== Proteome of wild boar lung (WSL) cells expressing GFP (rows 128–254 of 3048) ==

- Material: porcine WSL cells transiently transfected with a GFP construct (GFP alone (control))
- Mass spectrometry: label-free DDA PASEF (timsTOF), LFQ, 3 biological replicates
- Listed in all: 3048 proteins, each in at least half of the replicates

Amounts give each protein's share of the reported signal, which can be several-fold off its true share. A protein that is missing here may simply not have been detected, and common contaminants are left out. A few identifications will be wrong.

- ENSSSCP00000035175 – ENSSSCG00000035048 complement C1q binding protein - VGNC Symbol VGNC:98976 [0.15%]
- ENSSSCP00000007416 – ENSSSCG00000006954 eukaryotic translation elongation factor 1 delta - HGNC:3211 [0.15%]
- RPS21 – Small ribosomal subunit protein eS21 [0.15%]
- ENSSSCP00000014919 – ENSSSCG00000014031 heteroous nuclear ribonucleoprotein A/B - NCBI gene (formerly Entrezgene) 100127170 [0.14%]
- ENSSSCP00000073685 – ENSSSCG00000016738 H2A.Z variant histone 2 - HGNC:20664 [0.14%]
- ENSSSCP00000010514 – ENSSSCG00000009851 descr. not available [0.14%]
- ENSSSCP00000057144 – ENSSSCG00000035904 ribosomal protein L7a - VGNC Symbol VGNC:92429 [0.14%]
- ENSSSCP00000059535 – ENSSSCG00000001543 ribosomal protein L10a - NCBI gene (formerly Entrezgene) 100037993 [0.14%]
- ENSSSCP00000051960 – ENSSSCG00000012405 ribosomal protein S4 X-linked - NCBI gene (formerly Entrezgene) 397611 [0.14%]
- ENSSSCP00000058906 – ENSSSCG00000039348 H1.0 linker histone - HGNC:4714 [0.14%]
- STMN1 – Stathmin [0.14%]
- ENSSSCP00000004324 – ENSSSCG00000004002 ribosomal protein S5 - VGNC Symbol VGNC:92439 [0.14%]
- ENSSSCP00000036478 – ENSSSCG00000037245 heterogeneous nuclear ribonucleoprotein D like - HGNC:5037 [0.14%]
- FABP3 – Fatty acid-binding protein, heart [0.14%]
- ENSSSCP00000058333 – ENSSSCG00000031838 descr. not available [0.14%]
- ENSSSCP00000057383 – ENSSSCG00000013602 heteroous nuclear ribonucleoprotein M - VGNC Symbol VGNC:88924 [0.13%]
- RPL32 – Large ribosomal subunit protein eL32 [0.13%]
- ENSSSCP00000013238 – ENSSSCG00000012440 phosphoglycerate kinase 1 - NCBI gene (formerly Entrezgene) 407608 [0.13%]
- ENSSSCP00000041699 – ENSSSCG00000000522 nucleosome assembly protein 1 like 1 - VGNC Symbol VGNC:90576 [0.13%]
- ENSSSCP00000005557 – ENSSSCG00000005169 ribosomal protein S6 - VGNC Symbol VGNC:103166 [0.13%]
- ENSSSCP00000012018 – ENSSSCG00000011272 ribosomal protein L14 - NCBI gene (formerly Entrezgene) 100037994 [0.13%]
- RPL22 – Large ribosomal subunit protein eL22 [0.13%]
- ENSSSCP00000042515 – ENSSSCG00000000849 heat shock protein 90 beta family member 1 - VGNC Symbol VGNC:103290 [0.13%]
- ENSSSCP00000074507 – ENSSSCG00000008484 serine and arginine rich splicing factor 7 - VGNC Symbol VGNC:93477 [0.13%]
- ENSSSCP00000025642 – ENSSSCG00000021620 stress induced phosphoprotein 1 - VGNC Symbol VGNC:93548 [0.13%]
- RPS12 – Small ribosomal subunit protein eS12 [0.13%]
- ENSSSCP00000062867 – ENSSSCG00000000274 poly(rC) binding protein 2 - VGNC Symbol VGNC:103309 [0.13%]
- ENSSSCP00000029484 – ENSSSCG00000029830 ribosomal protein L8 - HGNC:10368 [0.13%]
- ENSSSCP00000030729 – ENSSSCG00000028553 interleukin enhancer binding factor 2 - VGNC Symbol VGNC:89119 [0.13%]
- ENSSSCP00000052582 – ENSSSCG00000034448 descr. not available [0.13%]
- ENSSSCP00000000101 – ENSSSCG00000000097 of 1 Hsap:translocase of outer mitochondrial membrane 22 - HGNC:18002 [0.13%]
- ENSSSCP00000009955 – ENSSSCG00000009327 high mobility group box 1 - NCBI gene (formerly Entrezgene) 445521 [0.13%]
- ENSSSCP00000070623 – ENSSSCG00000043470 descr. not available [0.12%]
- ENSSSCP00000032857 – ENSSSCG00000033655 tubulin beta 2B class IIb - NCBI gene (formerly Entrezgene) 100153507 [0.12%]
- ENSSSCP00000046769 – ENSSSCG00000006899 ribosomal protein L5 - NCBI gene (formerly Entrezgene) 100135671 [0.12%]
- ENSSSCP00000017701 – ENSSSCG00000016711 chromobox 3 - HGNC:1553 [0.12%]
- ENSSSCP00000040449 – ENSSSCG00000005373 N-acetylneuraminate synthase - NCBI gene (formerly Entrezgene) 100155883 [0.12%]
- ENSSSCP00000016385 – ENSSSCG00000015453 protein disulfide isomerase family A member 4 - VGNC Symbol VGNC:91273 [0.12%]
- ENSSSCP00000015252 – ENSSSCG00000014338 heat shock protein family A (Hsp70) member 9 - VGNC Symbol VGNC:99761 [0.12%]
- ENSSSCP00000026891 – ENSSSCG00000006063 poly(A) binding protein cytoplasmic 1 - VGNC Symbol VGNC:98829 [0.12%]
- ENSSSCP00000064923 – ENSSSCG00000006232 RAB2A member RAS onco family - VGNC Symbol VGNC:98252 [0.12%]
- ENSSSCP00000074113 – ENSSSCG00000000908 ubiquitin conjugating enzyme E2 N like (gene/pseudogene) - HGNC:31710 [0.12%]
- RPL21 – Large ribosomal subunit protein eL21 [0.12%]
- ENSSSCP00000062554 – ENSSSCG00000025966 eukaryotic translation initiation factor 4H - VGNC Symbol VGNC:97973 [0.12%]
- ENSSSCP00000036334 – ENSSSCG00000033299 filamin A - VGNC Symbol VGNC:88155 [0.12%]
- ENSSSCP00000031932 – ENSSSCG00000037030 ribosomal protein L15 - NCBI gene (formerly Entrezgene) 100620094 [0.12%]
- ATP5F1A – ATP synthase F(1) complex subunit alpha, mitochondrial [0.12%]
- ENSSSCP00000044214 – ENSSSCG00000010214 cyclin dependent kinase 1 - NCBI gene (formerly Entrezgene) 100155762 [0.11%]
- ENSSSCP00000054500 – ENSSSCG00000003691 descr. not available [0.11%]
- ENSSSCP00000033409 – ENSSSCG00000010877 heterogeneous nuclear ribonucleoprotein U - HGNC:5048 [0.11%]
- ENSSSCP00000065070 – ENSSSCG00000008638 tyrosine 3-monooxygenase/tryptophan 5-monooxygenase activation protein theta - VGNC Symbol VGNC:95046 [0.11%]
- ENSSSCP00000039377 – ENSSSCG00000033010 AHNAK nucleoprotein - VGNC Symbol VGNC:96790 [0.11%]
- ENSSSCP00000063223 – ENSSSCG00000031593 nudix hydrolase 3 - NCBI gene (formerly Entrezgene) 100737442 [0.11%]
- ENSSSCP00000052911 – ENSSSCG00000003566 nuclear distribution C dynein complex regulator - VGNC Symbol VGNC:90948 [0.11%]
- ENSSSCP00000070768 – ENSSSCG00000005300 valosin containing protein - NCBI gene (formerly Entrezgene) 397524 [0.11%]
- ENSSSCP00000037051 – ENSSSCG00000033672 H1.4 linker histone cluster member - HGNC:4718 [0.11%]
- ENSSSCP00000041998 – ENSSSCG00000035768 ribosomal protein S15a - HGNC:10389 [0.11%]
- ENSSSCP00000016940 – ENSSSCG00000015988 heterogeneous nuclear ribonucleoprotein A3 - HGNC:24941 [0.11%]
- ENSSSCP00000049513 – ENSSSCG00000024655 prohibitin 2 - VGNC Symbol VGNC:91369 [0.11%]
- ENSSSCP00000068821 – ENSSSCG00000010058 small nuclear ribonucleoprotein D3 polypeptide - VGNC Symbol VGNC:93296 [0.11%]
- ENSSSCP00000036666 – ENSSSCG00000032556 aldolase fructose-bisphosphate A - VGNC Symbol VGNC:102549 [0.11%]
- ENSSSCP00000036736 – ENSSSCG00000001852 isocitrate dehydrogenase (NADP(+)) 2 - NCBI gene (formerly Entrezgene) 397603 [0.11%]
- ENSSSCP00000057392 – ENSSSCG00000040929 tumor protein translationally-controlled 1 - NCBI gene (formerly Entrezgene) 397664 [0.11%]
- ENSSSCP00000048317 – ENSSSCG00000014569 descr. not available [0.11%]
- ENSSSCP00000011258 – ENSSSCG00000010568 nucleophosmin/nucleoplasmin 3 - VGNC Symbol VGNC:90854 [0.11%]
- ENSSSCP00000035274 – ENSSSCG00000038359 of 2 Hsap:eukaryotic translation initiation factor 5A - HGNC:3300 [0.1%]
- UCHL1 – Ubiquitin carboxyl-terminal hydrolase isozyme L1 [0.1%]
- RPL6 – Large ribosomal subunit protein eL6 [0.1%]
- RPS17 – Small ribosomal subunit protein eS17 [0.1%]
- ENSSSCP00000043004 – ENSSSCG00000038966 keratin 7 - HGNC:6445 [0.1%]
- ENSSSCP00000070481 – ENSSSCG00000004945 ribosomal protein L4 - HGNC:10353 [0.1%]
- VCL – Vinculin [0.1%]
- ENSSSCP00000025941 – ENSSSCG00000021220 creatine kinase B - VGNC Symbol VGNC:86718 [0.1%]
- ENSSSCP00000007654 – ENSSSCG00000007188 FKBP prolyl isomerase 1A - NCBI gene (formerly Entrezgene) 654323 [0.1%]
- VDAC2 – Non-selective voltage-gated ion channel VDAC2 [0.1%]
- ENSSSCP00000045242 – ENSSSCG00000033169 ribosomal protein S15 - NCBI gene (formerly Entrezgene) 397607 [0.1%]
- ENSSSCP00000019211 – ENSSSCG00000031088 descr. not available [0.1%]
- ENSSSCP00000037314 – ENSSSCG00000032985 glutamic-oxaloacetic transaminase 2 - VGNC Symbol VGNC:88562 [0.1%]
- ENSSSCP00000064329 – ENSSSCG00000020808 descr. not available [0.1%]
- ENSSSCP00000005849 – ENSSSCG00000005453 thioredoxin - NCBI gene (formerly Entrezgene) 397581 [0.099%]
- ENSSSCP00000007226 – ENSSSCG00000006775 capping actin protein of muscle Z-line subunit alpha 1 - VGNC Symbol VGNC:86183 [0.098%]
- ENSSSCP00000020139 – ENSSSCG00000028850 ribosomal protein L26 - NCBI gene (formerly Entrezgene) 100627662 [0.098%]
- ENSSSCP00000054997 – ENSSSCG00000006954 eukaryotic translation elongation factor 1 delta - HGNC:3211 [0.097%]
- ENSSSCP00000049432 – ENSSSCG00000039460 ribosomal protein L28 - VGNC Symbol VGNC:98604 [0.096%]
- ENSSSCP00000066483 – ENSSSCG00000021408 transketolase - VGNC Symbol VGNC:94008 [0.096%]
- ENSSSCP00000036642 – ENSSSCG00000000377 descr. not available [0.096%]
- ENSSSCP00000041804 – ENSSSCG00000005316 tropomyosin 2 - VGNC Symbol VGNC:94338 [0.096%]
- ENSSSCP00000023888 – ENSSSCG00000025675 eukaryotic translation elongation factor 2 - VGNC Symbol VGNC:87556 [0.096%]
- ENSSSCP00000010555 – ENSSSCG00000009888 endoplasmic reticulum protein 29 - VGNC Symbol VGNC:87782 [0.095%]
- ENSSSCP00000032611 – ENSSSCG00000032092 DEAD-box helicase 5 - VGNC Symbol VGNC:87226 [0.095%]
- ENSSSCP00000049861 – ENSSSCG00000032213 diazepam binding inhibitor acyl-CoA binding protein - HGNC:2690 [0.095%]
- ENSSSCP00000048156 – ENSSSCG00000012427 of 1 Hsap:ribosomal protein L9 - HGNC:10369 [0.095%]
- ENSSSCP00000067013 – ENSSSCG00000017213 Jupiter microtubule associated homolog 1 - VGNC Symbol VGNC:99007 [0.094%]
- ENSSSCP00000000527 – ENSSSCG00000000496 chaperonin containing TCP1 subunit 2 - VGNC Symbol VGNC:86380 [0.094%]
- ENSSSCP00000008865 – ENSSSCG00000008303 chaperonin containing TCP1 subunit 7 - VGNC Symbol VGNC:86385 [0.094%]
- ENSSSCP00000070305 – ENSSSCG00000017422 FKBP prolyl isomerase 10 - VGNC Symbol VGNC:88143 [0.094%]
- ENSSSCP00000059145 – ENSSSCG00000011612 ribophorin I - VGNC Symbol VGNC:92430 [0.094%]
- ENSSSCP00000049211 – ENSSSCG00000032003 descr. not available [0.093%]
- ENSSSCP00000059047 – ENSSSCG00000007692 of 1 Hsap:tyrosine 3-monooxygenase/tryptophan 5-monooxygenase activation protein gamma - HGNC:12852 [0.092%]
- ENSSSCP00000020816 – ENSSSCG00000024059 vesicle amine transport 1 - VGNC Symbol VGNC:94805 [0.092%]
- ENSSSCP00000000949 – ENSSSCG00000000886 solute carrier family 25 member 3 - VGNC Symbol VGNC:93007 [0.092%]
- ENSSSCP00000015028 – ENSSSCG00000014133 ribosomal protein S23 - NCBI gene (formerly Entrezgene) 396638 [0.091%]
- ENSSSCP00000040087 – ENSSSCG00000000252 keratin 8 - VGNC Symbol VGNC:89596 [0.09%]
- ENSSSCP00000018105 – ENSSSCG00000017089 annexin A6 - VGNC Symbol VGNC:85371 [0.09%]
- ENSSSCP00000024864 – ENSSSCG00000020976 cysteine and glycine rich protein 1 - VGNC Symbol VGNC:96051 [0.089%]
- ENSSSCP00000059661 – ENSSSCG00000042208 H2A.X variant histone - HGNC:4739 [0.089%]
- ENSSSCP00000064393 – ENSSSCG00000015030 dihydrolipoamide S-acetyltransferase - VGNC Symbol VGNC:87325 [0.088%]
- ENSSSCP00000022554 – ENSSSCG00000029034 cytochrome c oxidase subunit 4I1 - VGNC Symbol VGNC:96957 [0.087%]
- GPI – Glucose-6-phosphate isomerase [0.087%]
- ENSSSCP00000018562 – ENSSSCG00000017514 karyopherin subunit beta 1 - VGNC Symbol VGNC:89567 [0.087%]
- TPM4 – Tropomyosin alpha-4 chain [0.087%]
- ENSSSCP00000051407 – ENSSSCG00000007278 adenosylhomocysteinase - NCBI gene (formerly Entrezgene) 497050 [0.086%]
- ENSSSCP00000026961 – ENSSSCG00000029005 karyopherin subunit alpha 2 - VGNC Symbol VGNC:89561 [0.086%]
- ENSSSCP00000038114 – ENSSSCG00000009249 heteroous nuclear ribonucleoprotein D - VGNC Symbol VGNC:88919 [0.086%]
- ENSSSCP00000050735 – ENSSSCG00000035007 ribosomal protein L17 - NCBI gene (formerly Entrezgene) 100625001 [0.085%]
- ENSSSCP00000012956 – ENSSSCG00000012171 peroxiredoxin 4 - VGNC Symbol VGNC:91783 [0.085%]
- ENSSSCP00000009166 – ENSSSCG00000008595 apolipoprotein B - VGNC Symbol VGNC:85417 [0.085%]
- ENSSSCP00000067153 – ENSSSCG00000012149 RB binding protein 7 chromatin remodeling factor - VGNC Symbol VGNC:92137 [0.085%]
- ENSSSCP00000061148 – ENSSSCG00000011137 GDP dissociation inhibitor 2 - VGNC Symbol VGNC:98019 [0.084%]
- ENSSSCP00000024920 – ENSSSCG00000028227 ribophorin II - VGNC Symbol VGNC:95471 [0.084%]
- SPP1 – Osteopontin [0.084%]
- RAB11A – Ras-related protein Rab-11A [0.083%]
- ENSSSCP00000010363 – ENSSSCG00000009704 high mobility group box 2 - VGNC Symbol VGNC:88902 [0.083%]
- ENSSSCP00000051191 – ENSSSCG00000023245 non-POU domain containing octamer binding - HGNC:7871 [0.083%]
- ENSSSCP00000046889 – ENSSSCG00000038348 NME/NM23 nucleoside diphosphate kinase 1 - VGNC Symbol VGNC:99023 [0.083%]
- ENSSSCP00000040850 – ENSSSCG00000038086 enoyl-CoA hydratase short chain 1 - NCBI gene (formerly Entrezgene) 100156927 [0.083%]
- RPL3 – Large ribosomal subunit protein uL3 [0.083%]